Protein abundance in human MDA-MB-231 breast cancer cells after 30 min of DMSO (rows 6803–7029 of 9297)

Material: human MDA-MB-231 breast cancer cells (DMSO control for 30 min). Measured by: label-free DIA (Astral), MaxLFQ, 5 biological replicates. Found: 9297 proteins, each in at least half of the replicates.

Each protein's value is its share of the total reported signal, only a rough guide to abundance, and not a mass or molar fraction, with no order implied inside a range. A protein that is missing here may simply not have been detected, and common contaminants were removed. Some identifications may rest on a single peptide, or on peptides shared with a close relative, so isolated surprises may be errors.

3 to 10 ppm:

| gene | protein |
| --- | --- |
| ABRAXAS1 | BRCA1-A complex subunit Abraxas 1 |
| ACBD7 | Acyl-CoA-binding domain-containing protein 7 |
| ACTR3B | Actin-related protein 3B |
| ADAMTS15 | A disintegrin and metalloproteinase with thrombospondin motifs 15 |
| ADAT2 | tRNA-specific adenosine deaminase 2 |
| ADGRA3 | Adhesion G protein-coupled receptor A3 |
| AGMAT | Guanidino acid hydrolase, mitochondrial |
| AKR1D1 | Aldo-keto reductase family 1 member D1 |
| ALDH1A3 | Retinaldehyde dehydrogenase 3 |
| ALKBH1 | Nucleic acid dioxygenase ALKBH1 |
| ALMS1 | Centrosome-associated protein ALMS1 |
| ANKRD49 | Ankyrin repeat domain-containing protein 49 |
| APPBP2 | Amyloid protein-binding protein 2 |
| ARHGAP26 | Rho GTPase-activating protein 26 |
| ARHGAP31 | Rho GTPase-activating protein 31 |
| ASH1L | Histone-lysine N-methyltransferase ASH1L |
| ATAD5 | ATPase family AAA domain-containing protein 5 |
| ATN1 | Atrophin-1 |
| ATRN | Attractin |
| AZI2 | 5-azacytidine-induced protein 2 |
| B3GNT2 | N-acetyllactosaminide beta-1,3-N-acetylglucosaminyltransferase 2 |
| BCAS3 | BCAS3 microtubule associated cell migration factor |
| BCL3 | B-cell lymphoma 3 protein |
| BORCS5 | BLOC-1-related complex subunit 5 |
| BTBD10 | BTB/POZ domain-containing protein 10 |
| C10orf105 | Uncharacterized protein C10orf105 |
| C1orf226 | Uncharacterized protein C1orf226 |
| C4orf33 | UPF0462 protein C4orf33 |
| C6orf136 | Uncharacterized protein C6orf136 |
| CARD6 | Caspase recruitment domain-containing protein 6 |
| CARD8 | Caspase recruitment domain-containing protein 8 |
| CBX2 | Chromobox protein homolog 2 |
| CCDC92 | Coiled-coil domain-containing protein 92 |
| CCNL2 | Cyclin-L2 |
| CDK8 | Cyclin-dependent kinase 8 |
| CENPM | Centromere protein M |
| CENPT | Centromere protein T |
| CHCHD7 | Coiled-coil-helix-coiled-coil-helix domain-containing protein 7 |
| CLEC3B | Tetranectin |
| COQ8A | Atypical kinase COQ8A, mitochondrial |
| COQ8B | Atypical kinase COQ8B, mitochondrial |
| CYTH1 | Cytohesin-1 |
| DDHD2 | Triacylglycerol hydrolase DDHD2 |
| DDR1 | Epithelial discoidin domain-containing receptor 1 |
| DHDDS | Dehydrodolichyl diphosphate synthase complex subunit DHDDS |
| DHRSX | Polyprenol dehydrogenase |
| DNAJC25 | DnaJ homolog subfamily C member 25 |
| DOLK | Dolichol kinase |
| DOLPP1 | Dolichyldiphosphatase 1 |
| DYNC2I2 | Cytoplasmic dynein 2 intermediate chain 2 |
| DYNC2LI1 | Cytoplasmic dynein 2 light intermediate chain 1 |
| EEF1AKMT4 | EEF1A lysine methyltransferase 4 |
| EEIG2 | EEIG family member 2 |
| EMSY | BRCA2-interacting transcriptional repressor EMSY |
| ESPL1 | Separin |
| ETNK1 | Ethanolamine kinase 1 |
| FAM234B | Protein FAM234B |
| FAM241A | Uncharacterized protein FAM241A |
| FARP2 | FERM, ARHGEF and pleckstrin domain-containing protein 2 |
| FBXO28 | F-box only protein 28 |
| FERMT1 | Fermitin family homolog 1 |
| FGD4 | FYVE, RhoGEF and PH domain-containing protein 4 |
| FHIP1B | FHF complex subunit HOOK-interacting protein 1B |
| FIG4 | Polyphosphoinositide phosphatase |
| FKBP10 | Peptidyl-prolyl cis-trans isomerase FKBP10 |
| FMOD | Fibromodulin |
| FOXRED2 | FAD-dependent oxidoreductase domain-containing protein 2 |
| FURIN | Furin |
| GABARAPL1 | Gamma-aminobutyric acid receptor-associated protein-like 1 |
| GBP3 | Guanylate-binding protein 3 |
| GDA | Guanine deaminase |
| GGNBP2 | Gametogenetin-binding protein 2 |
| GJB2 | Gap junction beta-2 protein |
| GNA12 | Guanine nucleotide-binding protein subunit alpha-12 |
| GPT2 | Alanine aminotransferase 2 |
| GPX1 | Glutathione peroxidase 1 |
| HACE1 | E3 ubiquitin-protein ligase HACE1 |
| HBEGF | Proheparin-binding EGF-like growth factor |
| HID1 | Protein HID1 |
| HIRIP3 | HIRA-interacting protein 3 |
| HLA-DMB | HLA class II histocompatibility antigen, DM beta chain |
| HSD17B8 | (3R)-3-hydroxyacyl-CoA dehydrogenase |
| IFT140 | Intraflagellar transport protein 140 homolog |
| IL1RAP | Interleukin-1 receptor accessory protein |
| ISYNA1 | Inositol-3-phosphate synthase 1 |
| ITGB3 | Integrin beta-3 |
| KCTD18 | BTB/POZ domain-containing protein KCTD18 |
| KIAA0513 | Uncharacterized protein KIAA0513 |
| KIF18A | Kinesin-like protein KIF18A |
| KLHL7 | Kelch-like protein 7 |
| KRIT1 | Krev interaction trapped protein 1 |
| LACC1 | Purine nucleoside phosphorylase LACC1 |
| LAMA3 | Laminin subunit alpha-3 |
| LIN54 | Protein lin-54 homolog |
| LIPE | Hormone-sensitive lipase |
| LMTK2 | Serine/threonine-protein kinase LMTK2 |
| LOXL4 | Lysyl oxidase homolog 4 |
| LRP12 | Low-density lipoprotein receptor-related protein 12 |
| LRP6 | Low-density lipoprotein receptor-related protein 6 |
| LRRC15 | Leucine-rich repeat-containing protein 15 |
| LRRC7 | Leucine-rich repeat-containing protein 7 |
| LYRM2 | LYR motif-containing protein 2 |
| MAD2L2 | Mitotic spindle assembly checkpoint protein MAD2B |
| MAST2 | Microtubule-associated serine/threonine-protein kinase 2 |
| MBD1 | Methyl-CpG-binding domain protein 1 |
| MBIP | MAP3K12-binding inhibitory protein 1 |
| MCUR1 | Mitochondrial calcium uniporter regulator 1 |
| MFSD14A | Hippocampus abundant transcript 1 protein |
| MILR1 | Allergin-1 |
| MLLT11 | Protein AF1q |
| MLXIP | MLX-interacting protein |
| MNT | Max-binding protein MNT |
| MTG2 | Mitochondrial ribosome-associated GTPase 2 |
| MTRES1 | Mitochondrial transcription rescue factor 1 |
| MTRF1L | Peptide chain release factor 1-like, mitochondrial |
| MTRFR | Mitochondrial translation release factor in rescue |
| NAV3 | Neuron navigator 3 |
| NBDY | Negative regulator of P-body association |
| NCKAP5L | Nck-associated protein 5-like |
| NDST1 | Bifunctional heparan sulfate N-deacetylase/N-sulfotransferase 1 |
| NET1 | Neuroepithelial cell-transforming gene 1 protein |
| NEURL4 | Neuralized-like protein 4 |
| NFRKB | Nuclear factor related to kappa-B-binding protein |
| NOS1AP | Carboxyl-terminal PDZ ligand of neuronal nitric oxide synthase protein |
| NR2C1 | Nuclear receptor subfamily 2 group C member 1 |
| NRP2 | Neuropilin-2 |
| NRSN2 | Neurensin-2 |
| ORC1 | Origin recognition complex subunit 1 |
| P3H4 | Endoplasmic reticulum protein SC65 |
| PABIR2 | PABIR family member 2 |
| PATZ1 | POZ-, AT hook-, and zinc finger-containing protein 1 |
| PCDHB13 | Protocadherin beta-13 |
| PEX13 | Peroxisomal membrane protein PEX13 |
| PIGG | GPI ethanolamine phosphate transferase 2, catalytic subunit |
| PNISR | Arginine/serine-rich protein PNISR |
| PNPLA4 | Patatin-like phospholipase domain-containing protein 4 |
| POLG | DNA polymerase subunit gamma-1 |
| POMGNT2 | Protein O-linked-mannose beta-1,4-N-acetylglucosaminyltransferase 2 |
| PPP1R35 | Protein phosphatase 1 regulatory subunit 35 |
| PPTC7 | Protein phosphatase PTC7 homolog |
| PRKCE | Protein kinase C epsilon type |
| PROSER1 | Proline and serine-rich protein 1 |
| PRR12 | Proline-rich protein 12 |
| PSTPIP2 | Proline-serine-threonine phosphatase-interacting protein 2 |
| PTBP2 | Polypyrimidine tract-binding protein 2 |
| QPRT | Nicotinate-nucleotide pyrophosphorylase [carboxylating] |
| RAB5IF | GEL complex subunit OPTI |
| RAD51C | DNA repair protein RAD51 homolog 3 |
| RANBP10 | Ran-binding protein 10 |
| RAPGEF2 | Rap guanine nucleotide exchange factor 2 |
| RASSF3 | Ras association domain-containing protein 3 |
| RERE | Arginine-glutamic acid dipeptide repeats protein |
| RFXANK | DNA-binding protein RFXANK |
| RIN2 | Ras and Rab interactor 2 |
| RLF | Zinc finger protein Rlf |
| RNF167 | E3 ubiquitin-protein ligase RNF167 |
| RNF34 | E3 ubiquitin-protein ligase RNF34 |
| RNF5 | E3 ubiquitin-protein ligase RNF5 |
| RPUSD4 | Pseudouridylate synthase RPUSD4, mitochondrial |
| RUSC1 | AP-4 complex accessory subunit RUSC1 |
| S100PBP | S100P-binding protein |
| SCAPER | S phase cyclin A-associated protein in the endoplasmic reticulum |
| SELENOK | Selenoprotein K |
| SEMA4B | Semaphorin-4B |
| SERPINE2 | Glia-derived nexin |
| SFR1 | Swi5-dependent recombination DNA repair protein 1 homolog |
| SIGIRR | Single Ig IL-1-related receptor |
| SIK2 | Serine/threonine-protein kinase SIK2 |
| SKIC2 | Superkiller complex protein 2 |
| SLC30A6 | Zinc transporter 6 |
| SLC33A1 | Acetyl-coenzyme A transporter 1 |
| SLC35B4 | Nucleotide sugar transporter SLC35B4 |
| SLC5A6 | Sodium-dependent multivitamin transporter |
| SLIT2 | Slit homolog 2 protein |
| SMAGP | Small cell adhesion glycoprotein |
| SMG5 | Nonsense-mediated mRNA decay factor SMG5 |
| SMG7 | Nonsense-mediated mRNA decay factor SMG7 |
| SNAPC1 | snRNA-activating protein complex subunit 1 |
| SNRNP48 | U11/U12 small nuclear ribonucleoprotein 48 kDa protein |
| SNX25 | Sorting nexin-25 |
| STARD3 | StAR-related lipid transfer protein 3 |
| STK16 | Serine/threonine-protein kinase 16 |
| STRADA | STE20-related kinase adapter protein alpha |
| STXBP4 | Syntaxin-binding protein 4 |
| TAF1 | Transcription initiation factor TFIID subunit 1 |
| TAF9 | Transcription initiation factor TFIID subunit 9 |
| TANGO2 | Transport and Golgi organization protein 2 homolog |
| TCHP | Trichoplein keratin filament-binding protein |
| TCTN3 | Tectonic-3 |
| THBS4 | Thrombospondin-4 |
| TIFA | TRAF-interacting protein with FHA domain-containing protein A |
| TLCD1 | TLC domain-containing protein 1 |
| TMEM104 | Transmembrane protein 104 |
| TMEM126B | Complex I assembly factor TMEM126B, mitochondrial |
| TMEM132A | Transmembrane protein 132A |
| TMEM231 | Transmembrane protein 231 |
| TMEM44 | Transmembrane protein 44 |
| TNFRSF10D | Tumor necrosis factor receptor superfamily member 10D |
| TNIK | TRAF2 and NCK-interacting protein kinase |
| TOR3A | Torsin-3A |
| TOX2 | TOX high mobility group box family member 2 |
| TPCN1 | Two pore channel protein 1 |
| TRIM11 | E3 ubiquitin-protein ligase TRIM11 |
| TRMT13 | tRNA:m(4)X modification enzyme TRM13 homolog |
| TUSC2 | Tumor suppressor candidate 2 |
| TYW1 | S-adenosyl-L-methionine-dependent tRNA 4-demethylwyosine synthase TYW1 |
| ULK3 | Serine/threonine-protein kinase ULK3 |
| USB1 | U6 snRNA phosphodiesterase 1 |
| USP1 | Ubiquitin carboxyl-terminal hydrolase 1 |
| USP9Y | Ubiquitin carboxyl-terminal hydrolase 9Y |
| VGLL4 | Transcription cofactor vestigial-like protein 4 |
| VPS13D | Intermembrane lipid transfer protein VPS13D |
| VRK3 | Serine/threonine-protein kinase VRK3 |
| WDR20 | WD repeat-containing protein 20 |
| WDR35 | WD repeat-containing protein 35 |
| WDR4 | tRNA (guanine-N(7)-)-methyltransferase non-catalytic subunit WDR4 |
| WDR41 | WD repeat-containing protein 41 |
| WEE1 | Wee1-like protein kinase |
| XYLT2 | Xylosyltransferase 2 |
| YJU2B | Probable splicing factor YJU2B |
| ZCCHC17 | Zinc finger CCHC domain-containing protein 17 |
| ZCCHC3 | Zinc finger CCHC domain-containing protein 3 |
| ZDHHC4 | Palmitoyltransferase ZDHHC4 |
| ZHX1 | Zinc fingers and homeoboxes protein 1 |
| ZNF195 | Zinc finger protein 195 |
| ZNF592 | Zinc finger protein 592 |
| ZZZ3 | ZZ-type zinc finger-containing protein 3 |